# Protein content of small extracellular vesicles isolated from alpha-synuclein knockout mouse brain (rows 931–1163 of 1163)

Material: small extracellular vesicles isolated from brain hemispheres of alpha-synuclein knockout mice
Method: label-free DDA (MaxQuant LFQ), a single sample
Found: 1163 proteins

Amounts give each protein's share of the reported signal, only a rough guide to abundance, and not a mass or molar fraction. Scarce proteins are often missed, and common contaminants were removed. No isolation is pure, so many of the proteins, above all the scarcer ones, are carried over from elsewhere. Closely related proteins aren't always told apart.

rank	symbol	description	share (ppm)	usual_location
931	Dnm3	Dynamin-3	130	cytoplasm and cytoskeleton
932	Atic	Bifunctional purine biosynthesis protein ATIC	130	cytoplasm and cytosol
933	Itpr1	Inositol 1,4,5-trisphosphate-gated calcium channel ITPR1	130	endoplasmic reticulum and cytoplasmic vesicle
934	Psmd2	26S proteasome non-ATPase regulatory subunit 2	130	
935	Efr3b	Protein EFR3 homolog B	130	cell membrane and cytoplasm
936	Cat	Catalase	130	peroxisome
937	Fdps	Farnesyl pyrophosphate synthase	130	cytoplasm
938	Cndp2	Cytosolic non-specific dipeptidase	130	cytoplasm
939	Pon2	Serum paraoxonase/arylesterase 2	130	membrane
940	Itgb8	Integrin beta-8	120	cell membrane
941	Nt5e	5'-nucleotidase	120	cell membrane
942	Isyna1	Inositol-3-phosphate synthase 1	120	cytoplasm
943	Chp1	Calcineurin B homologous protein 1	120	nucleus and cytoplasm
944	Arrb1	Beta-arrestin-1	120	cytoplasm and nucleus
945	Gps1	COP9 signalosome complex subunit 1	120	cytoplasm and nucleus
946	Naxd	ATP-dependent (S)-NAD(P)H-hydrate dehydratase	120	mitochondrion
947	Ppt1	Palmitoyl-protein thioesterase 1	120	lysosome and secreted
948	Sdcbp	Syntenin-1	120	cell junction and focal adhesion
949	Ivd	Isovaleryl-CoA dehydrogenase, mitochondrial	120	mitochondrion
950	Get3	ATPase GET3	120	cytoplasm and endoplasmic reticulum
951	G6pdx	Glucose-6-phosphate 1-dehydrogenase X	120	cytoplasm and cytosol
952	Cds1	Phosphatidate cytidylyltransferase 1	120	endoplasmic reticulum
953	Cops6	COP9 signalosome complex subunit 6	120	cytoplasm and nucleus
954	Sh3glb2	Endophilin-B2	120	cytoplasm
955	Adpgk	ADP-dependent glucokinase	120	secreted
956	Ndufab1	Acyl carrier protein, mitochondrial	120	mitochondrion
957	Fah	Fumarylacetoacetase	120	
958	Mapk10/Mapk9/Mapk8	Mitogen-activated protein kinase 10	120	cytoplasm and membrane
959	Slc12a6	Solute carrier family 12 member 6	120	cell membrane and basolateral cell membrane
960	Myh10	Myosin-10	120	cell projection and lamellipodium
961	Grik2	Glutamate receptor ionotropic, kainate 2	120	cell membrane and postsynaptic cell membrane
962	Bcat1	Branched-chain-amino-acid aminotransferase, cytosolic	120	cytoplasm
963	Abr/Bcr	Active breakpoint cluster region-related protein	120	cell projection and dendritic spine
964	Fis1	Mitochondrial fission 1 protein	120	mitochondrion and peroxisome
965	Nenf	Neudesin	120	secreted and extracellular space
966	Cnpy2	Protein canopy homolog 2	120	endoplasmic reticulum
967	Mtnd4	NADH-ubiquinone oxidoreductase chain 4	120	mitochondrion
968	Oxr1	Oxidation resistance protein 1	120	mitochondrion and nucleus
969	Grhpr	Glyoxylate reductase/hydroxypyruvate reductase	120	
970	Baiap2	BAR/IMD domain-containing adapter protein 2	120	cytoplasm and membrane
971	Kcna4	Potassium voltage-gated channel subfamily A member 4	120	cell membrane and cell projection
972	Cab39	Calcium-binding protein 39	120	cytoplasm
973	Vwa5a	von Willebrand factor A domain-containing protein 5A	110	
974	Pls3/Lcp1	Plastin-3	110	cytoplasm
975	Rasal1	RasGAP-activating-like protein 1	110	
976	Nsfl1c	NSFL1 cofactor p47	110	nucleus and Golgi
977	Osbpl1a	Oxysterol-binding protein-related protein 1	110	late endosome
978	Mogs	Mannosyl-oligosaccharide glucosidase	110	endoplasmic reticulum
979	Selenof	Selenoprotein F	110	endoplasmic reticulum
980	Opa1	Dynamin-like GTPase OPA1, mitochondrial	110	mitochondrion
981	Sec14l2	SEC14-like protein 2	110	cytoplasm and nucleus
982	Cops8	COP9 signalosome complex subunit 8	110	cytoplasm and nucleus
983	Jup	Junction plakoglobin	110	cell junction and adherens junction
984	Itgam	Integrin alpha-M	110	cell membrane and membrane raft
985	Capns1/Capns2	Calpain small subunit 1	110	cytoplasm and cell membrane
986	Olfm1	Noelin	110	secreted and synapse
987	Scn3b	Sodium channel regulatory subunit beta-3	110	cell membrane
988	Cul3	Cullin-3	110	nucleus and Golgi
989	Nsdhl	Sterol-4-alpha-carboxylate 3-dehydrogenase, decarboxylating	110	endoplasmic reticulum and lipid droplet
990	Aplp2	Amyloid beta precursor like protein 2	110	cell membrane and nucleus
991	Poglut1	Protein O-glucosyltransferase 1	110	endoplasmic reticulum
992	Astn1	Astrotactin-1	110	cell membrane and perikaryon
993	Grid1	Glutamate receptor ionotropic, delta-1	110	postsynaptic cell membrane
994	Hspa2	Heat shock-related 70 kDa protein 2	110	cytoplasm and cytoskeleton
995	Farp1	FERM, ARHGEF and pleckstrin domain-containing protein 1	110	cell membrane and synapse
996	Camk1d/Camk1	Calcium/calmodulin-dependent protein kinase type 1D	110	cytoplasm and nucleus
997	Gabra5	Gamma-aminobutyric acid receptor subunit alpha-5	110	postsynaptic cell membrane and cell membrane
998	Syngap1	Ras/Rap GTPase-activating protein SynGAP	110	membrane and synapse
999	Plxnb1	Plexin-B1	100	cell membrane
1000	Xpnpep1	Xaa-Pro aminopeptidase 1	100	cytoplasm and cytosol
1001	Gars1	Glycine--tRNA ligase	100	cytoplasm and mitochondrion
1002	Thop1	Thimet oligopeptidase	100	cytoplasm
1003	Vcam1	Vascular cell adhesion protein 1	100	cell membrane and secreted
1004	Elob	Elongin-B	100	nucleus
1005	Acadl	Long-chain specific acyl-CoA dehydrogenase, mitochondrial	100	mitochondrion
1006	Cacybp	Calcyclin-binding protein	100	nucleus and cytoplasm
1007	Prps1/Prps2	Ribose-phosphate pyrophosphokinase 1	100	
1008	Crk	Adapter molecule crk	100	cytoplasm and cell membrane
1009	Hexb	Beta-hexosaminidase subunit beta	100	lysosome and cytoplasmic vesicle
1010	Lgi2	Leucine-rich repeat LGI family member 2	100	secreted
1011	Paics	Bifunctional phosphoribosylaminoimidazole carboxylase/phosphoribosylaminoimidazole succinocarboxamide synthetase	100	
1012	Hnrnpk	Heterogeneous nuclear ribonucleoprotein K	100	cytoplasm and nucleus
1013	Aldh1a1/Aldh1a7	Aldehyde dehydrogenase 1A1	99	cytoplasm and cytosol
1014	Mpi	Mannose-6-phosphate isomerase	98	cytoplasm
1015	Slc7a11	Cystine/glutamate transporter	98	cell membrane and cell projection
1016	Erlin1	Erlin-1	97	endoplasmic reticulum
1017	Hcn2/Hcn1/Hcn4	Potassium/sodium hyperpolarization-activated cyclic nucleotide-gated channel 2	97	cell membrane
1018	Hspa1l	Heat shock 70 kDa protein 1-like	97	
1019	Pgp	Glycerol-3-phosphate phosphatase	97	
1020	Pdcd6ip	Programmed cell death 6-interacting protein	97	cytoplasm and cytosol
1021	Samm50	Sorting and assembly machinery component 50 homolog	96	mitochondrion and cytoplasm
1022	Ero1a	ERO1-like protein alpha	96	endoplasmic reticulum and Golgi
1023	Serpinh1	Serpin H1	96	endoplasmic reticulum
1024	Cpne2	Copine-2	96	cytoplasm and nucleus
1025	Dmxl2	DmX-like protein 2	96	cytoplasmic vesicle and secretory vesicle
1026	Aifm1	Apoptosis-inducing factor 1, mitochondrial	95	mitochondrion and cytoplasm
1027	Ntrk2/Ntrk3	BDNF/NT-3 growth factors receptor	95	cell membrane and endosome membrane
1028	Psmc3	26S proteasome regulatory subunit 6A	94	cytoplasm and nucleus
1029	Ttyh2	Protein tweety homolog 2	94	cell membrane
1030	Rp2	Protein XRP2	94	cell membrane and cell projection
1031	Sec61a1/Sec61a2	Protein transport protein Sec61 subunit alpha isoform 1	94	endoplasmic reticulum
1032	Gria4	Glutamate receptor 4	93	cell membrane and postsynaptic cell membrane
1033	Tom1l2	TOM1-like protein 2	93	
1034	Arsb	Arylsulfatase B	92	lysosome and cell surface
1035	Gphn	Gephyrin	91	postsynaptic cell membrane and cell membrane
1036	Kiaa0513	Uncharacterized protein KIAA0513	91	
1037	Rab31/Rab22a	Ras-related protein Rab-31	91	early endosome and Golgi
1038	Rabggta	Geranylgeranyl transferase type-2 subunit alpha	91	
1039	Cse1l	Exportin-2	90	cytoplasm and nucleus
1040	Pacs1	Phosphofurin acidic cluster sorting protein 1	90	Golgi
1041	Adss1	Adenylosuccinate synthetase isozyme 1	90	cytoplasm and membrane
1042	Srm	Spermidine synthase	90	
1043	Psap	Prosaposin	90	secreted and lysosome
1044	Ptpn11	Tyrosine-protein phosphatase non-receptor type 11	89	cytoplasm
1045	Ipo7	Importin-7	89	cytoplasm and nucleus
1046	Fam3c	Protein FAM3C	89	secreted and cytoplasmic vesicle
1047	Vat1	Synaptic vesicle membrane protein VAT-1 homolog	88	cytoplasm and mitochondrion
1048	Prdx3	Thioredoxin-dependent peroxide reductase, mitochondrial	88	mitochondrion and cytoplasm
1049	Aldh9a1	4-trimethylaminobutyraldehyde dehydrogenase	88	cytoplasm and cytosol
1050	Ank3	Ankyrin-3	87	cytoplasm and cytoskeleton
1051	Mpc2	Mitochondrial pyruvate carrier 2	87	mitochondrion
1052	Ergic3	Endoplasmic reticulum-Golgi intermediate compartment protein 3	87	endoplasmic reticulum and Golgi
1053	Ak5	Adenylate kinase isoenzyme 5	87	cytoplasm
1054	Prep	Prolyl endopeptidase	87	cytoplasm
1055	Kcnd2	A-type voltage-gated potassium channel KCND2	87	cell membrane and cell projection
1056	Psmc5	26S proteasome regulatory subunit 8	86	cytoplasm and nucleus
1057	Prkar1a	cAMP-dependent protein kinase type I-alpha regulatory subunit	86	cell membrane
1058	Txnl1	Thioredoxin-like protein 1	86	cytoplasm and nucleus
1059	Trpv2	Transient receptor potential cation channel subfamily V member 2	86	cell membrane and cytoplasm
1060	Eef1b	Elongation factor 1-beta	85	
1061	Sh3bgrl	Adapter Sh3bgrl	85	cytoplasm and cytosol
1062	Purb	Transcriptional regulator protein Pur-beta	85	nucleus
1063	Ipo5	Importin-5	85	cytoplasm and nucleus
1064	Gad2	Glutamate decarboxylase 2	85	cytoplasm and cytosol
1065	Asah1	Acid ceramidase	85	lysosome and secreted
1066	Hsd11b1	11-beta-hydroxysteroid dehydrogenase 1	85	endoplasmic reticulum
1067	Aplp1	Amyloid beta precursor like protein 1	84	cell membrane and cytoplasm
1068	Pfdn6	Prefoldin subunit 6	84	
1069	Ezr	Ezrin	84	apical cell membrane and cell projection
1070	Wdr7	WD repeat-containing protein 7	84	
1071	Srcin1	SRC kinase signaling inhibitor 1	84	cytoplasm and cytoskeleton
1072	Psmd8	26S proteasome non-ATPase regulatory subunit 8	84	
1073	Mesd	LRP chaperone MESD	83	endoplasmic reticulum
1074	Ntng1	Netrin-G1	83	cell membrane
1075	Stxbp5l	Syntaxin-binding protein 5-like	83	cytoplasm and cell membrane
1076	Aco1	Cytoplasmic aconitate hydratase	83	cytoplasm and cytosol
1077	Kcnc1	Voltage-gated potassium channel KCNC1	82	cell membrane and cell projection
1078	Sorl1	Sortilin-related receptor	80	Golgi and endosome membrane
1079	Gaa	Lysosomal alpha-glucosidase	80	lysosome
1080	Pabpc1	Polyadenylate-binding protein 1	79	cytoplasm and stress granule
1081	Acsf2	Medium-chain acyl-CoA ligase ACSF2, mitochondrial	79	mitochondrion
1082	Slc33a1	Acetyl-coenzyme A transporter 1	78	endoplasmic reticulum
1083	Sema4a	Semaphorin-4A	78	cell membrane
1084	Scp2	Sterol carrier protein 2	78	cytoplasm and peroxisome
1085	Mpp3	MAGUK p55 subfamily member 3	78	apical cell membrane and cell membrane
1086	Slc30a1	Proton-coupled zinc antiporter SLC30A1	78	cell membrane and basolateral cell membrane
1087	Ak2	Adenylate kinase 2, mitochondrial	77	mitochondrion
1088	Plpbp	Pyridoxal phosphate homeostasis protein	77	
1089	Isoc2a	Isochorismatase domain-containing protein 2A	76	cytoplasm and nucleus
1090	Acsbg1	Long-chain-fatty-acid--CoA ligase ACSBG1	76	cytoplasm and cytoplasmic vesicle
1091	Get1	Guided entry of tail-anchored proteins factor 1	75	endoplasmic reticulum
1092	Map2k4	Dual specificity mitogen-activated protein kinase kinase 4	75	cytoplasm and nucleus
1093	Itga6	Integrin alpha-6	75	cell membrane
1094	Gnpda2	Glucosamine-6-phosphate deaminase 2	75	cytoplasm
1095	Dlg2	Disks large homolog 2	74	cell membrane and postsynaptic density
1096	Agap3	Arf-GAP with GTPase, ANK repeat and PH domain-containing protein 3	72	cytoplasm
1097	Rnh1	Ribonuclease inhibitor	72	cytoplasm and nucleus
1098	Ap3d1	AP-3 complex subunit delta-1	72	cytoplasm and Golgi
1099	Dnajc16	DnaJ homolog subfamily C member 16	72	endoplasmic reticulum
1100	Gng3	Guanine nucleotide-binding protein G(I)/G(S)/G(O) subunit gamma-3	71	cell membrane
1101	Hapln2	Hyaluronan and proteoglycan link protein 2	71	secreted and extracellular space
1102	Vps26b	Vacuolar protein sorting-associated protein 26B	71	cytoplasm and membrane
1103	Pex5l	PEX5-related protein	70	cytoplasm and membrane
1104	Rab4a	Ras-related protein Rab-4A	70	membrane and cytoplasm
1105	Rad23b	UV excision repair protein RAD23 homolog B	70	nucleus and cytoplasm
1106	Eci1	Enoyl-CoA delta isomerase 1, mitochondrial	70	mitochondrion
1107	Idh3g	Isocitrate dehydrogenase [NAD] subunit gamma 1, mitochondrial	70	mitochondrion
1108	Kif1a	Kinesin-like protein KIF1A	69	cytoplasm and cytoskeleton
1109	Ache	Acetylcholinesterase	69	synapse and secreted
1110	Plppr4	Phospholipid phosphatase-related protein type 4	68	postsynaptic density membrane
1111	Syt6	Synaptotagmin-6	68	cytoplasmic vesicle and secretory vesicle
1112	Anxa4	Annexin A4	67	zymogen granule membrane
1113	Psmc6	26S proteasome regulatory subunit 10B	67	cytoplasm and nucleus
1114	Gabrd	Gamma-aminobutyric acid receptor subunit delta	67	cell membrane
1115	Wdr37	WD repeat-containing protein 37	67	cytoplasm and nucleus
1116	Psmd5	26S proteasome non-ATPase regulatory subunit 5	66	
1117	Cpt1c	Palmitoyl thioesterase CPT1C	66	synapse and cell projection
1118	Plcl2	Inactive phospholipase C-like protein 2	66	cytoplasm
1119	Ap1m1	AP-1 complex subunit mu-1	65	Golgi and cytoplasmic vesicle
1120	Apod	Apolipoprotein D	65	secreted
1121	Ugt8	2-hydroxyacylsphingosine 1-beta-galactosyltransferase	64	membrane and endoplasmic reticulum
1122	Acaa2	3-ketoacyl-CoA thiolase, mitochondrial	64	mitochondrion
1123	Nbea	Neurobeachin	62	membrane and endomembrane system
1124	Prpsap2	Phosphoribosyl pyrophosphate synthase-associated protein 2	62	
1125	Ppm1a/Ppm1b	Protein phosphatase 1A	62	nucleus and cytoplasm
1126	Preb	Guanine nucleotide-exchange factor SEC12	61	endoplasmic reticulum and nucleus
1127	Psmd1	26S proteasome non-ATPase regulatory subunit 1	61	
1128	Cldnd1	Claudin domain-containing protein 1	60	cell junction and tight junction
1129	S100b	Protein S100-B	60	cytoplasm and nucleus
1130	Cul1	Cullin-1	59	
1131	Golga7	Golgin subfamily A member 7	58	Golgi
1132	Bcas1	Breast carcinoma-amplified sequence 1 homolog	58	cytoplasm
1133	Hdgf	Hepatoma-derived growth factor	58	nucleus and cytoplasm
1134	Pzp	Pregnancy zone protein	58	secreted
1135	Sord	Sorbitol dehydrogenase	57	mitochondrion and cell projection
1136	Farsb	Phenylalanine--tRNA ligase beta subunit	57	cytoplasm
1137	Nucb2	Nucleobindin-2	57	cytoplasm and perikaryon
1138	Pdcd5	Programmed cell death protein 5	55	
1139	Plppr3	Phospholipid phosphatase-related protein type 3	55	membrane
1140	Ogdh	2-oxoglutarate dehydrogenase complex component E1	55	mitochondrion and nucleus
1141	Plcxd3	PI-PLC X domain-containing protein 3	53	cytoplasm
1142	Mest	Mesoderm-specific transcript protein	53	endoplasmic reticulum
1143	Eprs1	Bifunctional glutamate/proline--tRNA ligase	52	cytoplasm and cytosol
1144	Gss	Glutathione synthetase	52	
1145	Robo2	Roundabout homolog 2	49	membrane
1146	Atp6v0a2	V-type proton ATPase 116 kDa subunit a 2	47	cell membrane and endosome membrane
1147	Ptges2	Prostaglandin E synthase 2	46	Golgi and nucleus
1148	Usp7	Ubiquitin carboxyl-terminal hydrolase 7	46	nucleus and cytoplasm
1149	Sgip1	SH3-containing GRB2-like protein 3-interacting protein 1	45	membrane and clathrin-coated pit
1150	Oat	Ornithine aminotransferase, mitochondrial	45	mitochondrion
1151	Myo1d	Unconventional myosin-Id	44	cytoplasm and perikaryon
1152	Mpst	3-mercaptopyruvate sulfurtransferase	41	cytoplasm and mitochondrion
1153	Snx3	Sorting nexin-3	40	early endosome and cytoplasmic vesicle
1154	Plxnd1	Plexin-D1	40	cell membrane and cell projection
1155	Pgls	6-phosphogluconolactonase	40	cytoplasm
1156	Galnt16	Polypeptide N-acetylgalactosaminyltransferase 16	38	Golgi
1157	Ywhaq	14-3-3 protein theta	36	cytoplasm
1158	Fmnl3/Fmnl2	Formin-like protein 3	34	cytoplasm and cell membrane
1159	Usp9x	Ubiquitin carboxyl-terminal hydrolase 9X	27	cytoplasm and cytosol
1160	Nf1	Neurofibromin	25	nucleus and nucleolus
1161	Sdk2	Protein sidekick-2	22	cell membrane and synapse
1162	Vars1	Valine--tRNA ligase	21	
1163	Prune1	Exopolyphosphatase PRUNE1	19	cytoplasm and nucleus